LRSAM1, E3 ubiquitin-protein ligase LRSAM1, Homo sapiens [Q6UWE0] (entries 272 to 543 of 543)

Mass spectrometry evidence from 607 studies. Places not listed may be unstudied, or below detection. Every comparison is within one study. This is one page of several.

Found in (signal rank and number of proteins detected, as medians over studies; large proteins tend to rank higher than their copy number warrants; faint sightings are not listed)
- pancreatic cancer cells | rank 3500 of 7000 (2 studies, 3200 to 3900)
- T cells | rank 2900 of 4800 (2 studies, 2600 to 3300)
- granulosa cells | rank 3100 of 5200 (2 studies, 2900 to 3200)
- SCaBER cells | rank 3100 of 5400 (1 study)
- H9 embryonic stem cells | rank 2900 of 4600 (1 study)
- embryonic stem cells | rank 3700 of 7200 (5 studies, 2600 to 4200)
- endothelial colony forming cells | rank 3900 of 8300 (1 study)
- medulloblastoma | rank 3800 of 7700 (2 studies, 3500 to 4100)
- enteroids | rank 3400 of 6300 (1 study)
- CD34+ hematopoietic stem/progenitor cells | rank 3600 of 7000 (1 study)
- peripheral blood mononuclear cells | rank 3300 of 5700 (2 studies, 2700 to 3900)
- fibroblasts | rank 3700 of 7300 (3 studies, 1700 to 5300)
- EA.hy926 cells | rank 3900 of 7900 (2 studies, 3800 to 3900)
- skeletal muscle | rank 3000 of 4900 (2 studies, 3000 to 3100)
- midbrain organoids | rank 3400 of 6300 (1 study)
- HCCLM3 cells | rank 3300 of 5800 (1 study)
- iPSC-derived astrocytes | rank 3600 of 6800 (4 studies, 2900 to 4600)
- cerebral organoids | rank 3600 of 6800 (5 studies, 2400 to 4700)
- SK-N-BE(2)-C cells | rank 3000 of 4700 (1 study)
- RPTEC/TERT1 cells | rank 2800 of 4000 (1 study)
- cultured cancer cells | rank 4000 of 8300 (1 study)
- liver | rank 3400 of 6100 (5 studies, 2800 to 4300)
- KCNR cells | rank 4100 of 8700 (1 study)
- brain microvascular endothelial cells | rank 3200 of 5300 (3 studies, 3200 to 3500)
- OCI-AML2 cells | rank 3200 of 5200 (2 studies, 2600 to 3700)
- HMC3 cells | rank 4000 of 8200 (1 study)
- skin | rank 3100 of 5000 (4 studies, 2300 to 3700)
- dentate gyrus | rank 3100 of 4900 (1 study)
- PC-3 cells | rank 3700 of 7200 (6 studies, 1800 to 5400)
- A549-ACE2 cells | rank 3400 of 6000 (2 studies, 3400 to 3500)
- HMy2.C1R cells | rank 3900 of 7700 (1 study)
- OCI-AML3 cells | rank 3200 of 5200 (2 studies, 3000 to 3400)
- SK-MEL-2 cells | rank 3600 of 6600 (1 study)
- transplanted colon organoids | rank 3000 of 4700 (1 study)
- kidney endothelial cells | rank 4100 of 8500 (1 study)
- cardiac organoids | rank 3600 of 6600 (1 study)
- lung endothelial cells | rank 4100 of 8500 (1 study)
- pancreas | rank 3500 of 6300 (2 studies, 2800 to 4200)
- telencephalic organoids | rank 3400 of 5900 (1 study)
- myocardium | rank 3500 of 6000 (1 study)
- HPNE cells | rank 3200 of 4900 (1 study)
- 22Rv1 cells | rank 3500 of 6000 (5 studies, 1600 to 3500)
- NALM-6 cells | rank 4100 of 8100 (1 study)
- GP2d cells | rank 3700 of 6700 (1 study)
- liver spheroids | rank 3500 of 5900 (1 study)
- stem cell-derived islets | rank 3100 of 4700 (1 study)
- A549-ACE2 cells (Homo sapiens with Severe acute respiratory syndrome-related coronavirus) | rank 3400 of 5700 (1 study)
- intestinal organoid monolayers (Homo sapiens with microbial community) | rank 3600 of 6300 (1 study)
- HFFF-TERT fibroblasts (Homo sapiens with human cytomegalovirus) | rank 3500 of 5800 (1 study)
- U937 cells | rank 3400 of 5400 (4 studies, 1200 to 4400)
- iPSC-derived retinal pigment epithelium | rank 4000 of 7600 (1 study)
- A549-ACE2 cells (Homo sapiens with Severe acute respiratory syndrome coronavirus 2) | rank 3600 of 6000 (2 studies, 3500 to 3600)
- RPE1 cells | rank 3300 of 5100 (2 studies, 3200 to 3400)
- A375 cells | rank 3600 of 6100 (9 studies, middle half 2200 to 3800)
- liver endothelial cells | rank 4200 of 8400 (1 study)
- metastatic pancreatic ductal adenocarcinoma tumor | rank 3900 of 7000 (1 study)
- MV4-11 cells | rank 3900 of 7000 (4 studies, 2500 to 4600)
- K562 cells | rank 3900 of 6900 (16 studies, middle half 3400 to 4200)
- GAMG cells | rank 4000 of 7400 (1 study)
- cardiac endothelial cells | rank 4300 of 8400 (1 study)
- Huh7 cells (Homo sapiens with MERS coronavirus) | rank 3900 of 6900 (1 study)
- KMS-34 cells | rank 3200 of 4700 (1 study)
- glioma stem cells | rank 4300 of 8500 (2 studies, 3900 to 4700)
- T2 cells | rank 3200 of 4700 (1 study)
- pancreatic islets | rank 3600 of 5800 (2 studies, 3100 to 4000)
- iPSC-derived myoblasts | rank 3500 of 5700 (1 study)
- mobilized peripheral blood CD34+ cells | rank 4300 of 8300 (1 study)
- breast | rank 3600 of 5900 (1 study)
- brain endothelial cells | rank 4300 of 8500 (1 study)
- T-REx-293 cells | rank 4500 of 8900 (1 study)
- SW480 cells | rank 4100 of 7400 (6 studies, 2600 to 4700)
- retinal pigment epithelium | rank 4000 of 7100 (1 study)
- BE(2)-C cells | rank 4100 of 7400 (1 study)
- A375R cells | rank 3600 of 5600 (1 study)
- ovarian tumor | rank 4100 of 7300 (3 studies, 1600 to 4400)
- blood neutrophils | rank 3400 of 5000 (1 study)
- aortic endothelial cells | rank 4400 of 8600 (1 study)
- colon goblet cells | rank 3900 of 6800 (1 study)
- LPS141 cells | rank 4400 of 8200 (1 study)
- PLB-985 cells | rank 3700 of 5900 (1 study)
- NCI-H660 cells | rank 4700 of 9500 (1 study)
- HEK293T cells | rank 4200 of 7500 (12 studies, middle half 3200 to 4600)
- leukemic stem/progenitor cells | rank 4300 of 7800 (1 study)
- SD-1 cells | rank 3700 of 5700 (1 study)
- iPSC-derived endothelial cells | rank 4000 of 6700 (1 study)
- LX-2 cells | rank 4200 of 7300 (2 studies, 3700 to 4700)
- A431 cells | rank 4400 of 7900 (1 study)
- SKM-1 cells | rank 3800 of 6000 (1 study)
- AC16 cells | rank 3900 of 6500 (2 studies, 3800 to 4100)
- BLM cells | rank 4300 of 7700 (1 study)
- SUM159PT cells | rank 3800 of 6000 (4 studies, 3200 to 4300)
- SW620 cells | rank 4100 of 6800 (3 studies, 3000 to 4200)
- choroid plexus organoids | rank 3900 of 6300 (1 study)
- HEK293 cells | rank 4500 of 8200 (14 studies, middle half 3900 to 5200)
- HepG2 cells | rank 4500 of 8200 (9 studies, middle half 3200 to 4900)
- iPSC-derived cardiomyocytes | rank 4000 of 6400 (4 studies, 3800 to 5000)
- PANC-1 cells | rank 4400 of 7800 (3 studies, 3100 to 4600)
- SK-N-BE(2) cells (Homo sapiens with Human alphaherpesvirus 3) | rank 3800 of 5600 (1 study)
- SK-BR-3 cells | rank 3800 of 5700 (2 studies, 3600 to 4000)
- articular chondrocytes | rank 4300 of 7200 (1 study)
- MOLM-13 cells | rank 3900 of 5800 (3 studies, 1600 to 4000)
- COR-L24 cells | rank 4700 of 8500 (1 study)
- JeKo-1 cells | rank 3800 of 5500 (1 study)
- MDA-MB-231-LM2 cells | rank 3900 of 5600 (1 study)
- MEG-01 cells | rank 4400 of 7300 (2 studies, 3900 to 5000)
- neural stem cells | rank 4700 of 8400 (2 studies, 3000 to 6400)
- A2780 cells | rank 4400 of 7300 (3 studies, 2400 to 4800)
- neurons | rank 3900 of 5800 (1 study)
- double-positive cells | rank 4000 of 5800 (1 study)
- OV81.2 cells | rank 4400 of 7200 (1 study)
- LS174T cells | rank 4100 of 6000 (1 study)
- IMR-90 cells | rank 4600 of 7500 (1 study)
- SW1990 cells | rank 4400 of 7000 (1 study)
- TT cells | rank 4800 of 8100 (1 study)
- KG-1 cells | rank 4100 of 6000 (1 study)
- tumor | rank 4200 of 6200 (1 study)
- OCI-AML5 cells | rank 4100 of 5900 (1 study)
- Huh7 cells (Homo sapiens with SARS coronavirus) | rank 4300 of 6500 (1 study)
- U1 cells (Homo sapiens with Human immunodeficiency virus 1) | rank 4300 of 6400 (1 study)
- pericytes (Homo sapiens with Severe acute respiratory syndrome coronavirus 2) | rank 4400 of 6500 (1 study)
- pericytes | rank 4400 of 6500 (1 study)
- HEK293 Flp-In cells | rank 5000 of 8400 (1 study)
- pericytes (Homo sapiens with Human immunodeficiency virus 1 with Severe acute respiratory syndrome coronavirus 2) | rank 4400 of 6500 (1 study)
- exocrine pancreas | rank 4500 of 6700 (1 study)
- jejunal mucosa | rank 4500 of 6400 (1 study)
- AsPC-1 cells | rank 4600 of 6700 (1 study)
- adrenal gland | rank 4700 of 6900 (2 studies, 4200 to 5200)
- cholangiocytes | rank 5200 of 7500 (1 study)
- KYSE-270 cells | rank 5500 of 8300 (1 study)
- H441 cells | rank 5300 of 7600 (1 study)
- Merkel cell carcinoma xenograft tumor (Homo sapiens with Mus musculus) | rank 7100 of 11000 (1 study)

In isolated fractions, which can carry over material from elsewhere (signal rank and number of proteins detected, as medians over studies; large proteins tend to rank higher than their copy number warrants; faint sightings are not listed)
- C91/PL cells, virions (Homo sapiens with Human T-lymphotropic virus 1) | rank 160 of 2100 (1 study)
- angular gyrus, sarkosyl-insoluble fraction | rank 660 of 7500 (1 study)
- RKO cells, culture medium | rank 470 of 2200 (1 study)
- HepG2 cells, mitochondria | rank 480 of 1700 (1 study)
- iPSC-derived motor neurons, synaptosomes | rank 770 of 3300 (1 study)
- iPSC-derived astrocytes, extracellular vesicles | rank 980 of 3600 (1 study)
- spinal cord, synaptoneurosomes | rank 1300 of 5500 (1 study)
- fibroblasts, cytosol (Homo sapiens with Murine respirovirus) | rank 1500 of 5900 (1 study)
- fibroblasts, cytosol | rank 1500 of 6100 (1 study)

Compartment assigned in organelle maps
- cytosol | U2OS cells, SGBS preadipocytes, A549 cells

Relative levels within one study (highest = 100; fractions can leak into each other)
- pleura cancer cell lines 100, thyroid cancer cells 86, haematopoietic and lymphoid cancer cell lines 73, breast cancer cell lines 71, down to urinary tract cancer cells 44
- MCF7 cells 100, SK-BR-3 cells 84, LCC2 cells 81, HCC70 cells 67, down to HCC1569 cells 38
- T47D cells 100, HCC1419 cells 80, MCF7 cells 57, BT-20 cells 54, down to HCC38 cells 37
- G-361 cells 100, A375 cells 58, RPMI-7951 cells 46, SH-4 cells 46, down to SK-MEL-1 cells 20
- MOLT-14 cells 100, MN-60 cells 93, CCRF-SB cells 92, COG-LL-356h cells 87, down to MOLT-16 cells 35
- CAL-33 cells 100, Jurkat cells 74, SK-N-AS cells 71, HEK293T cells 37
- RPE1 cells 100, HCT116 cells 76, U2OS cells 57, HEK293T cells 55
- HuH-6 cells 100, HLF cells 83, HLE cells 80, HuH-1 cells 78, down to SNU-387 cells 28
- MCF7 cells 100, NCI-H2030 cells 72, Jurkat cells 69, SK-MEL-2 cells 58, down to BLM cells 28
- Panc 10.05 cells 100, MIA PaCa-2 cells 86, HPAC cells 79, PANC-1 cells 38, down to AsPC-1 cells 16
- Huh-6 cells 100, HLF cells 83, HLE cells 80, HuH-1 cells 78, down to SNU-387 cells 28
- NIH:OVCAR-3 cells 100, ES-2 cells 77, KURAMOCHI cells 76, SK-OV-3 cells 71, down to IGROV1 cells 37
- fractions of MDA-MB-231 cells: small extracellular vesicles 100, motile vesicles 21, blebbisomes 21, large extracellular vesicles 19

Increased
- primary B cells isolated from human peripheral blood and cultured | EBV infection (4 days) vs uninfected | 1.5× (n=3)
- primary B cells isolated from human peripheral blood and cultured | EBV infection (7 days) vs uninfected | 1.4× (n=3)
- primary B cells isolated from human peripheral blood and cultured | EBV infection (14 days) vs uninfected | 1.5× (n=3)
- primary B cells isolated from human peripheral blood and cultured | EBV infection (28 days) vs uninfected | 1.5× (n=3)
- 10-week cortical organoids differentiated from human induced pluripotent stem cells vs human induced pluripotent stem cells (UCLiOO017-A-1 line) | cortical organoids (IDMA medium) vs undifferentiated iPSCs | 2.4× (n=3)
- 10-week cortical organoids differentiated from human induced pluripotent stem cells vs human induced pluripotent stem cells (UCLiOO017-A-1 line) | cortical organoids (BrainPhys medium) vs undifferentiated iPSCs | 1.9× (n=3)
- human HCC827 lung adenocarcinoma cells | gefitinib-resistant HCC827/GR vs parental HCC827 | 1.7× (n=3)
- human HCT116 colorectal cancer cells | CSC-enriched spheroids in serum-free 3D culture vs adherent parental cells in serum-containing medium | 2.1× (n=3)
- CD34-positive hematopoietic stem cells from mobilized peripheral blood of healthy donors, expanded in vitro | 14 days on 2D polystyrene vs day 0 | 1.5× (n=4)
- CD34-positive hematopoietic stem cells from mobilized peripheral blood of healthy donors, expanded in vitro | 14 days on 3D PDMS scaffolds vs day 0 | 1.6× (n=4)
- human hiPSC-derived Ngn2-induced neurons vs human hiPSCs | Ngn2-induced neurons (18 days) vs hiPSCs | 3.4× (n=2)
- human iPSC-derived NGN2-induced glial-free excitatory neurons (igNeurons) differentiated from iPSCs | 9 days of differentiation vs undifferentiated iPSCs | 2.4× (n=3)
- human iPSC-derived NGN2-induced glial-free excitatory neurons (igNeurons) differentiated from iPSCs | day 40 neurons vs undifferentiated iPSCs | 2.6× (n=3)
- human iPSC-derived cells carrying doxycycline-inducible NGN2, cultured feeder-free | day 7 of neuronal induction vs undifferentiated iPSCs | 2× (n=3)
- human iPSC-derived cells carrying doxycycline-inducible NGN2, cultured feeder-free | day 14 of neuronal induction vs undifferentiated iPSCs | 2× (n=3)
- human iPSC-derived cardiomyocytes | day 60 vs day 5 of maturation, wild type | 2.2× (n=3)
- human iPSC-derived cardiomyocytes | day 60 vs day 5 of maturation, cTnC D65A mutant | 2.6× (n=3)
- human induced pluripotent stem cells differentiated into keratinocytes in culture | day 17 of differentiation vs day 0 | 1.5× (n=5)
- human KOLF2.1J iPSCs differentiated into neurons in culture | day 7 of neuronal differentiation vs undifferentiated iPSCs | 1.6× (n=5)
- human KOLF2.1J iPSCs differentiated into neurons in culture | day 10 of neuronal differentiation vs undifferentiated iPSCs | 2.2× (n=5)
- human KOLF2.1J iPSCs differentiated into neurons in culture | day 14 of neuronal differentiation vs undifferentiated iPSCs | 2.5× (n=5)
- human KOLF2.1J iPSCs differentiated into neurons in culture | day 21 of neuronal differentiation vs undifferentiated iPSCs | 2.6× (n=5)
- human KOLF2.1J iPSCs differentiated into neurons in culture | day 28 of neuronal differentiation vs undifferentiated iPSCs | 2.1× (n=5)
- human K562 cells with SNORD98 gene inactivated | PMA vs untreated, in SNORD98-inactivated cells | 1.5× (n=4)
- lysosomes isolated by Lyso-IP from human K562 CRISPRi cells (total lysosomal extract) | MYLIP knockdown vs non-targeting control | 2.3× (n=3)
- lysosomes isolated by Lyso-IP from human K562 CRISPRi cells (total lysosomal extract) | ATP6V1E1 knockdown vs non-targeting control | 1.7× (n=3)
- immortalized human KM155C25 skeletal muscle satellite cells | differentiation day 3 (72 h) vs proliferating myoblasts (day -1) | 1.4× (n=3)
- immortalized human KM155C25 skeletal muscle satellite cells | differentiation day 4 (96 h) vs proliferating myoblasts (day -1) | 1.5× (n=3)
- human LUHMES cells differentiated towards neurons in culture | day 15 of differentiation vs day 0, wild type | quantified only in WT day 15 (n=3)
- human MCF10A breast epithelial cells | Mn2L2Pt adduct vs untreated | 9.8× (n=3)
- human MCF7 breast cancer cells | long-term estrogen-deprived (LTED) cells in their own estrogen-free medium vs parental cells in normal medium | 1.5× (n=3)
- human MDA-MB-231 breast cancer cells | palbociclib (7 days) vs DMSO, in serum-containing medium | 1.4× (n=2)
- human NCI-H510 small cell lung cancer cells with doxycycline-inducible ONECUT2 | ONECUT2 induction with doxycycline vs uninduced | 3.6× (n=4)
- human OCI-Ly8 diffuse large B cell lymphoma cells | EZH2 inhibitor vs DMSO | 2.2× (n=4)
- human RC-K8 lymphoma cell clones | ZNF217 knockout vs wild type | 1.4× (n=4)
- human ReNcell neural stem cells differentiated into neurons | day 8 vs day 0 of neuronal induction, 2D culture | 1.6× (n=2)
- human ReNcell neural stem cells differentiated into neurons | day 18 vs day 0 of neuronal induction, 2D culture | 2× (n=2)
- human SH-SY5Y neuroblastoma cells | retinoic acid (7 days) vs vehicle | 1.8× (n=3)
- human SH-SY5Y neuroblastoma cells | FT671 vs DMSO, undifferentiated | 1.8× (n=3)
- full-thickness skin biopsies from leg wounds of healthy older adults | 2 days after wounding vs 1 day after wounding | 1.3× (n=14)
- human SKOV3-IP1 ovarian cancer cells | 500 nM decitabine vs untreated | 1.7× (n=3)
- PMA-differentiated human THP-1 macrophages vs human THP-1 cells | PMA-differentiated M0 macrophages vs undifferentiated THP-1 monocytes | 1.7× (n=3)

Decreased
- human A375 melanoma cells | CR-1-31-B (10 nM, 36 h) vs DMSO | 2.3× (n=4)
- BRAF-inhibitor-resistant human A375R melanoma cells selected with PLX4032 | CR-1-31-B (10 nM, 36 h) vs DMSO | 2× (n=4)
- human A549-ACE2 cells | DZNep vs vehicle, mock-infected | 1.6× (n=4)
- primary human brain astrocytes cultured from healthy cortical tissue | HIV-1 and SARS-CoV-2 co-infection vs mock | 1.4× (n=3)
- human CRL-1620 brain cancer cells | Plasmax vs DMEM culture medium | 1.7× (n=3)
- human HCT-116 colon cancer cells | CB039 (24 h) vs DMSO | 1.5× (n=4)
- human HCT116 cells | indisulam (24 h) vs DMSO | 2.3× (n=6)
- human HEK293 wild-type cells | hypoxia (1% O2, 1 week) vs normoxia (21% O2) | 1.5× (n=3)
- lysosomes purified from human HEK293T cells | LYSET knockout vs wild type | 1.6× (n=3)
- 3D spheroids of primary human hepatocytes | serum-free substitute vs fetal bovine serum at seeding, 2 weeks culture | quantified only in FBS week 2 (n=4)
- human HMC3 microglial cells | narciclasine (24 h) vs DMSO | 1.8× (n=3)
- human HMC3 microglial cells | Torin2 (24 h) vs DMSO | 1.6× (n=3)
- human HT-1080 fibrosarcoma cells | miR-940 overexpression vs control pre-miR transfection | 2.5× (n=4)
- proliferative early-passage human IMR90 lung fibroblasts | DMAG-17 (3 days) vs untreated | 1.8× (n=3)
- H9 human embryonic stem cells differentiating into induced neurons by NGN2 induction | day 1 vs day 0 of neuronal differentiation | 1.5× (n=2)
- H9 human embryonic stem cells differentiating into induced neurons by NGN2 induction | day 2 vs day 0 of neuronal differentiation | 1.7× (n=2)
- H9 human embryonic stem cells differentiating into induced neurons by NGN2 induction | day 4 vs day 0 of neuronal differentiation | 1.6× (n=2)
- H9 human embryonic stem cells differentiating into induced neurons by NGN2 induction | day 6 vs day 0 of neuronal differentiation | 1.5× (n=2)
- human induced pluripotent stem cells 201B7 vs human dermal fibroblasts HDF1388 in culture | iPSC 201B7 vs parental dermal fibroblasts | 1.5× (n=3)
- small extracellular vesicles from the supernatant of human iPSC-derived astrocytes | JC polyomavirus infection (day 14) vs mock infection | 1.7× (n=4)
- small extracellular vesicles from the supernatant of human iPSC-derived astrocytes | JC polyomavirus infection (day 21) vs mock infection | 2× (n=4)
- small extracellular vesicles from the supernatant of human iPSC-derived astrocytes | JC polyomavirus infection (day 28) vs mock infection | 1.8× (n=4)
- human NGN3-inducible iPSC-derived neurons (NGN3m line) differentiated in culture | day 1 vs day 0 of doxycycline-induced NGN3 differentiation | 1.6× (n=3)
- human NGN3-inducible iPSC-derived neurons (NGN3m line) differentiated in culture | day 3 vs day 0 of doxycycline-induced NGN3 differentiation | 1.7× (n=3)
- human Ff-I01 iPSCs differentiated into hepatocyte-like cells in 2D culture | day 7 of differentiation vs day 0 iPSCs | 1.5× (n=3)
- human Ff-I01 iPSCs differentiated into hepatocyte-like cells in 2D culture | day 9 of differentiation vs day 0 iPSCs | 1.6× (n=3)
- human Ff-I01 iPSCs differentiated into hepatocyte-like cells in 2D culture | day 11 of differentiation vs day 0 iPSCs | 1.9× (n=3)
- human Ff-I01 iPSCs differentiated into hepatocyte-like cells in 2D culture | day 13 of differentiation vs day 0 iPSCs | 2× (n=3); this study has 2 more such comparisons
- human jejunal enteroids derived from adult stem cells | basal-out suspension culture vs Matrigel culture, both in differentiation medium for 6 days | 1.6× (n=4)
- human jejunal enteroids derived from adult stem cells | apical-out suspension culture vs Matrigel culture, both in differentiation medium for 6 days | 3.8× (n=4)
- left ventricular myocardial tissue of human adults | aortic valve stenosis vs mitral valve regurgitation | 1.7× (n=17)
- human LM3 hepatocellular carcinoma cells | MALAT1 knockdown vs negative control | 1.5× (n=3)
- human PaTu-8902 pancreatic cancer cells | 500 nM brequinar (7 days) vs DMSO | 1.4× (n=3)
- human PaTu-8902 pancreatic cancer cells | 5 uM brequinar (7 days) vs DMSO | 1.6× (n=3)
- human PC3 prostate cancer cells vs human RWPE-1 benign prostate epithelial cells | PC3 prostate cancer cells vs benign RWPE-1 cells, both in MEM | 1.7× (n=3)
- laser-microdissected cells from formalin-fixed prostate tissue of a patient with signet ring cell carcinoma | signet ring carcinoma cells vs non-cancerous epithelial cells | 1.5× (n=3)
- human PSN1 pancreatic cancer cells | JNJ-64619178 plus indisulam (96 h) vs DMSO | 1.9× (n=8)
- in vitro differentiated human SGBS adipocytes | 10 µM TBBPA vs DMSO (8 days) | 2.1× (n=4)
- in vitro differentiated human SGBS adipocytes | 10 µM TCBPA vs DMSO (8 days) | 1.8× (n=4)
- human SK-N-SH neuroblastoma cells | West Nile virus infection vs mock | 3.2× (n=3)
- human U251 glioblastoma cells under continuous temozolomide treatment | temozolomide for 6 days vs untreated | 1.6× (n=5)
- human U251 glioblastoma cells under continuous temozolomide treatment | temozolomide for 21 days vs untreated | 1.6× (n=5)
- human U-2 OS osteosarcoma cells | CPSF6 knockdown vs non-silencing control, both at 32 °C | quantified only in control 32 °C (n=4)
- human UM-Chor1 chordoma cells expressing Cas9 | TBXT-inhibiting DARPin D4 vs control DARPin E3_5, both with non-targeting sgRNA | 1.9× (n=3)
- tissue-engineered human veins | reconditioning with whole blood vs decellularized | 1.4× (n=15)

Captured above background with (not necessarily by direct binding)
- streptavidin pull-downs of biotinylated proteins from CD9-knockout human A549 lung epithelial cells | CD9-TurboID vs cytosolic TurboID, 60 min biotin | 2.5× (n=3)
- streptavidin pull-downs of biotinylated proteins from CD9-knockout human A549 lung epithelial cells | CD9-TurboID vs cytosolic TurboID, 240 min biotin | 3.4× (n=3)
- streptavidin pull-downs of biotinylated proteins from human Flp-In T-REx 293 cells expressing TurboID fusions | TurboID-TMEM192 vs cytosolic TurboID-NES, both after starvation and replenishment | quantified only in TMEM192 replenished (n=3)
- Strep affinity pull-downs from human HEK293T cells | TwinStrep-AMPK alpha1 pull-down vs vector control pull-down | 4.6× (n=3)
- streptavidin pull-downs from human HEK293T cells | miniTurbo-CSNK1G1 (30 min biotin) vs miniTurbo-V5 alone (60 min biotin) | quantified only in CK1γ1 bait (n=3)
- streptavidin pull-downs of APEX2-labelled proteins from human HEK293T cells expressing APEX2 fusion constructs | wild-type ZFP36L1-APEX2 pull-down vs GFP-APEX2 control | 2.4× (n=3)
- streptavidin pull-downs of biotinylated proteins from SGTA-knockout human HepG2 cells expressing BioID2 fusions | wild-type SGTA-BioID2 vs Myc-BioID2 | 2.5× (n=3)
- streptavidin pull-downs of biotinylated proteins from human Jurkat T cells | Kv1.3-TurboID fusion pull-down vs non-TurboID control pull-down | quantified only in Kv1.3-TurboID (n=3)
- streptavidin pull-downs from human U87MG glioma cells | surface-biotinylated capture vs control capture, hypoxia | 4.1× (n=3)
- streptavidin pull-downs from human U87MG glioma cells | endocytosed biotinylated capture vs control capture, hypoxia | 3.6× (n=3)

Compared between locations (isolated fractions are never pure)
- Homo sapiens A549 cells | late vs early endosomes, infected without amphotericin B | 2.9× higher (n=3)
- Homo sapiens CD4+ T cells | nucleus vs cytosol, resting cells | 2× lower (n=3)
- Homo sapiens CD4+ T cells | membrane/organelle fraction vs cytosol, resting cells | 2.3× lower (n=3)
- Homo sapiens | HCT116 vs HCT15 cells, both with BSA vehicle | 1.8× higher (n=6)
- Homo sapiens | hiPS cells vs HEK293 cells, both carrying inducible KRAB-dCas9 | 4.2× higher (n=3)
- Homo sapiens iPSC-derived cortical neurons | neurites vs somata, wild-type ZNF804A | 1.6× higher (n=5)
- Homo sapiens | KURAMOCHI vs OVSAHO cells | quantified only in KURAMOCHI (n=6)
- Homo sapiens | KURAMOCHI vs CAOV3 cells | 1.9× higher (n=6)
- sorted cells of the IDH1-mutant astrocytoma-derived line LGG275 after growth factor withdrawal | CD44-negative GLAST-negative oligodendrocyte-like cells vs CD44-positive GLAST-positive astrocyte-like cells | 1.5× lower (n=3)
- extracellular vesicles from human MDA-MB-231 breast cancer cells | MoVes vs small EVs | 4.6× lower (n=3)

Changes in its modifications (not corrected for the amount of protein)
- K520 ubiquitination (GlyGly-Lys) (Q6UWE0): human A549-ACE2 cells | SARS-CoV-2 infection (24 h) vs mock | quantified only in SARS-CoV-2 24 h (n=4)
- K564 ubiquitylation (GlyGly on lysine) (Q6UWE0): left atrial appendage tissue of patients undergoing cardiac valve surgery | atrial fibrillation vs sinus rhythm | 3.1× higher (n=3)
- S11 phosphorylation (Q6UWE0): human BL-2 Burkitt lymphoma cells | 30 min anti-IgM stimulation vs unstimulated, both with DMSO solvent | 2.5× higher (n=2)
- S11 phosphorylation (Q6UWE0): human retinal pigment epithelial cells | USP7 inhibitor (4 h) vs untreated | 1.3× higher (n=2)
- S11 phosphorylation (Q6UWE0): human retinal pigment epithelial cells | okadaic acid vs untreated | 12× higher (n=3)
- S243 phosphorylation (Q6UWE0): human HaCaT cells | 10% serum (10 min) vs untreated | 3.7× lower (n=4)
- S243 phosphorylation (Q6UWE0): human SU-DHL-4 cells | additional 10% serum (10 min) vs untreated | 2.4× higher (n=4)
- S289 phosphorylation (Q6UWE0): human BT-474 cells | 10% serum (10 min) vs untreated | 8.6× lower (n=4)
- S289 phosphorylation (Q6UWE0): human cardiac myocytes (HCM) in culture | 10% serum (10 min) vs untreated | 33× higher (n=4)
- S290 phosphorylation (Q6UWE0): human cardiac myocytes (HCM) in culture | 10% serum (10 min) vs untreated | 15× higher (n=4)
- S499 phosphorylation (Q6UWE0): human retinal pigment epithelial cells | okadaic acid vs untreated | 2.3× higher (n=3)